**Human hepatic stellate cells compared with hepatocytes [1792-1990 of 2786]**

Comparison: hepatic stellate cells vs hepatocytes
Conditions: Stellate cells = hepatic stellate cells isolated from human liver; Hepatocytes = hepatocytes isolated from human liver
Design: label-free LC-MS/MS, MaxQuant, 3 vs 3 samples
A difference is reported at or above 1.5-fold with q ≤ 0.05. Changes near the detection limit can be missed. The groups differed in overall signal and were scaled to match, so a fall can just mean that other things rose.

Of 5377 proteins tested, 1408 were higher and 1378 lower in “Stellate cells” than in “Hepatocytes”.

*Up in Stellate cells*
POLR1A: 4.9×, 3/3 agree; BCAT2: 4.9×, 3/3 agree; SQSTM1: 4.9×, 3/3 agree; LDLR: 4.9×, 3/3 agree; PRAF2: 4.8×, 3/3 agree; ABHD12: 4.8×, 3/3 agree; NSA2: 4.8×, 3/3 agree; VPS33A: 4.8×, 3/3 agree; GOLM1: 4.8×, 3/3 agree; MGRN1: 4.8×, 3/3 agree; TSNAX: 4.8×, 3/3 agree; ICMT: 4.7×, 3/3 agree; MYO1C: 4.7×, 3/3 agree; SERINC1: 4.7×, 3/3 agree; SBDS: 4.7×, 3/3 agree; DCTN1: 4.7×, 3/3 agree; STK11IP: 4.7×, 3/3 agree; VPS50: 4.7×, 3/3 agree; SNX17: 4.7×, 3/3 agree.
NCOR2: 4.7×, 3/3 agree; LAS1L: 4.7×, 3/3 agree; VPS37A: 4.7×, 3/3 agree; COLGALT1: 4.6×, 3/3 agree; PREPL: 4.6×, 3/3 agree; BIRC6: 4.6×, 3/3 agree; CIAO2B: 4.6×, 2/2 agree; ELP1: 4.6×, 3/3 agree; RNH1: 4.6×, 3/3 agree; RPS6KA4: 4.6×, 3/3 agree; APPL2: 4.6×, 3/3 agree; CD276: 4.6×, 3/3 agree; COMMD9: 4.6×, 3/3 agree; CD47: 4.6×, 3/3 agree; PAFAH1B2: 4.6×, 2/2 agree; DDX56: 4.6×, 3/3 agree; TCF25: 4.6×, 3/3 agree; CFL1: 4.5×, 3/3 agree; NIFK: 4.5×, 3/3 agree.
UBE2O: 4.5×, 3/3 agree; PDCD10: 4.5×, 3/3 agree; GTF2F1: 4.5×, 3/3 agree; IPO5: 4.5×, 3/3 agree; UNC45A: 4.5×, 3/3 agree; TAP2: 4.5×, 3/3 agree; RRP9: 4.5×, 3/3 agree; TPRG1L: 4.5×, 3/3 agree; PPFIA1: 4.5×, 3/3 agree; USP8: 4.5×, 3/3 agree; SLC49A4: 4.5×, 3/3 agree; XYLT2: 4.5×, 3/3 agree; PRCP: 4.5×, 3/3 agree; MAP4: 4.4×, 3/3 agree; KPNA4: 4.4×, 3/3 agree; YARS1: 4.4×, 3/3 agree; ATG16L1: 4.4×, 3/3 agree; VPS13C: 4.4×, 3/3 agree; GTPBP1: 4.4×, 3/3 agree.
ATP7A: 4.4×, 2/2 agree; EEA1: 4.4×, 3/3 agree; SNX8: 4.4×, 3/3 agree; ADAM10: 4.4×, 3/3 agree; ROCK1: 4.4×, 3/3 agree; ACTN1: 4.4×, 3/3 agree; STK24: 4.3×, 3/3 agree; DCTN6: 4.3×, 3/3 agree; MYH9: 4.3×, 3/3 agree; ATP6V0A1: 4.3×, 3/3 agree; RFTN1: 4.3×, 3/3 agree; SNX18: 4.3×, 3/3 agree; WASHC5: 4.3×, 3/3 agree; YWHAZ: 4.3×, 3/3 agree; ANKRD17: 4.3×, 3/3 agree; MSN: 4.3×, 3/3 agree; SLC39A1: 4.3×, 3/3 agree; PPFIBP1: 4.3×, 3/3 agree; NRDC: 4.3×, 3/3 agree.
HGSNAT: 4.3×, 3/3 agree; CKAP4: 4.3×, 3/3 agree; DYNC1H1: 4.2×, 3/3 agree; SLC12A7: 4.2×, 3/3 agree; MOSPD2: 4.2×, 3/3 agree; SRPK1: 4.2×, 3/3 agree.

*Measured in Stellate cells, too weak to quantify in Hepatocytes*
TPCN1: 3/3 replicates; TSC22D1: 3/3 replicates; AP4B1: 3/3 replicates; USP48: 3/3 replicates; ITPRIPL2: 3/3 replicates; RAB7B: 3/3 replicates; SMG9: 3/3 replicates; DFFA: 3/3 replicates; TMEM50A: 3/3 replicates; MOB3A: 3/3 replicates; SAMD9L: 3/3 replicates; TAX1BP1: 3/3 replicates; CCNYL1: 3/3 replicates; TLCD3A: 3/3 replicates; EXT1: 3/3 replicates; OSTM1: 3/3 replicates; SNX19: 3/3 replicates; UBTD1: 3/3 replicates; KIFAP3: 3/3 replicates; TMEM200A: 3/3 replicates; FBXL18: 3/3 replicates; FOSL1: 3/3 replicates; USP53: 3/3 replicates.
ZMIZ1: 3/3 replicates; TCP11L1: 3/3 replicates; MYEF2: 3/3 replicates; WIPI1: 3/3 replicates; CAMSAP2: 3/3 replicates; ANKRD50: 3/3 replicates; PIP5K1C: 3/3 replicates; EDC3: 3/3 replicates; CALHM2: 3/3 replicates; LPXN: 3/3 replicates; PIK3R2: 3/3 replicates; PDCD1LG2: 3/3 replicates.

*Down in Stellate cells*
FAM107B: 8.4×, 2/2 agree; MT-ND4L: 8.3×, 2/2 agree; ABCB7: 8.3×, 3/3 agree; ACAD8: 8.2×, 3/3 agree; GTPBP3: 8.2×, 2/2 agree; ADI1: 8.2×, 2/2 agree; GGH: 8.1×, 3/3 agree; SCO1: 8.1×, 3/3 agree; RAB27A: 8.1×, 3/3 agree; APOB: 8.1×, 3/3 agree; DMAC2L: 8.1×, 3/3 agree; BTD: 8.1×, 3/3 agree; LDAH: 8×, 3/3 agree; GPHN: 8×, 3/3 agree; MTCH2: 8×, 3/3 agree; ACO1: 8×, 3/3 agree; MRPL46: 8×, 3/3 agree; FKBP2: 8×, 3/3 agree; GNE: 7.9×, 3/3 agree; COX4I1: 7.9×, 3/3 agree; TFAM: 7.9×, 3/3 agree; SUCLG1: 7.9×, 3/3 agree; DOLPP1: 7.9×, 2/2 agree; MSMO1: 7.9×, 3/3 agree; SDSL: 7.9×, 2/2 agree; DLD: 7.8×, 3/3 agree; H7C417 (CRAL-TRIO domain-containing protein): 7.8×, 2/2 agree.
TPP1: 7.8×, 3/3 agree; ERG28: 7.7×, 3/3 agree; KRT8: 7.7×, 3/3 agree; NDUFA6: 7.7×, 3/3 agree; ATP5F1D: 7.7×, 3/3 agree; EBPL: 7.6×, 3/3 agree; FCSK: 7.6×, 3/3 agree; FPGS: 7.6×, 2/2 agree; COX7C: 7.6×, 3/3 agree; ABHD10: 7.6×, 3/3 agree; FUCA1: 7.6×, 3/3 agree; NDUFA12: 7.5×, 3/3 agree; PMVK: 7.5×, 3/3 agree; SFXN1: 7.5×, 3/3 agree; ALDH1B1: 7.5×, 3/3 agree; GBA2: 7.5×, 3/3 agree; CENPV: 7.5×, 3/3 agree; UQCRB: 7.5×, 3/3 agree; PDF: 7.4×, 3/3 agree; CYC1: 7.4×, 3/3 agree; HMGB3: 7.4×, 2/2 agree; SARS2: 7.3×, 3/3 agree; FILIP1: 7.3×, 2/2 agree; SCARB1: 7.3×, 3/3 agree; AK4: 7.2×, 3/3 agree; IGSF8: 7.2×, 2/2 agree; DSP: 7.1×, 3/3 agree.
ALG14: 7.1×, 3/3 agree; RNASET2: 7.1×, 3/3 agree; UQCRFS1/UQCRFS1P1: 6.9×, 3/3 agree; KANK1: 6.9×, 3/3 agree; TJP2: 6.9×, 3/3 agree; NDUFS8: 6.8×, 3/3 agree; ARVCF: 6.8×, 3/3 agree; NDUFV1: 6.8×, 3/3 agree; HTATIP2: 6.8×, 3/3 agree; MIA2: 6.8×, 3/3 agree; AGPAT3: 6.7×, 3/3 agree; CISD2: 6.7×, 3/3 agree; PDIA4: 6.7×, 3/3 agree; PPP2R1B: 6.7×, 2/2 agree; SLC35A3: 6.7×, 3/3 agree; NAMPT: 6.7×, 3/3 agree; SCP2: 6.7×, 3/3 agree; PPIF: 6.6×, 3/3 agree; GSTK1: 6.6×, 3/3 agree; ABCB10: 6.5×, 3/3 agree; ACADVL: 6.5×, 3/3 agree; DNPH1: 6.5×, 3/3 agree; NDUFV2: 6.4×, 3/3 agree; EARS2: 6.4×, 3/3 agree; SZT2: 6.4×, 3/3 agree; LAP3: 6.3×, 3/3 agree; HSPD1: 6.3×, 3/3 agree.
UQCRC1: 6.3×, 3/3 agree.